Mus musculus Lingo3, Leucine-rich repeat and immunoglobulin-like domain-containing nogo receptor-interacting protein 3

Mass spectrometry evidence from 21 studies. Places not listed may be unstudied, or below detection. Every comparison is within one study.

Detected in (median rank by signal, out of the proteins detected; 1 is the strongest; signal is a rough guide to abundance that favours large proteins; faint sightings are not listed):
- Purkinje cells: rank 1500 of 2600 (1 study)
- cerebellum: rank 2600 of 6600 (5 studies, 1700 to 4400)
- hippocampus: rank 3600 of 6800 (3 studies, 3500 to 5000)
- primary neurons: rank 4400 of 9200 (1 study)
- striatum: rank 4200 of 7800 (3 studies, 3000 to 5300)
- retina: rank 3900 of 6500 (2 studies, 2800 to 5000)
- cortex: rank 4100 of 6700 (1 study)
- cerebral cortex: rank 5500 of 8600 (1 study)
- brain: rank 6000 of 9400 (3 studies, 4300 to 6500)

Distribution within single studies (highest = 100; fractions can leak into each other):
- cerebellum 100, hippocampus 47, cerebral cortex 17

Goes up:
- 4 weeks vs 1 week of age — brain of C57BL/6J mice — 1.8-fold (n=9)

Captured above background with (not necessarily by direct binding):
- light irradiation (100 mA) vs no light — biotin-labeled proteins enriched from mouse cerebellum after in vivo photo-proximity labeling with GRID2 nanobody Nb381-DBF and labeling reagent 2 — 7.8-fold (n=2)
- light irradiation (50 mA) vs 0 mA — biotin-labeled proteins enriched from mouse cerebellum after in vivo photo-proximity labeling with GRID2 nanobody Nb381-DBF and labeling reagent 2 — 6.9-fold (n=2)
- light irradiation (100 mA) vs no light — biotin-labeled proteins enriched from mouse cerebellum after in vivo photo-proximity labeling with GRID2 nanobody Nb381-DBF and labeling reagent 3 (Hyd-PEG4-dBt) — 4.4-fold (n=2)
- light irradiation (50 mA) vs no light — biotin-labeled proteins enriched from mouse cerebellum after in vivo photo-proximity labeling with GRID2 nanobody Nb381-DBF and labeling reagent 3 (Hyd-PEG4-dBt) — 3.9-fold (n=2)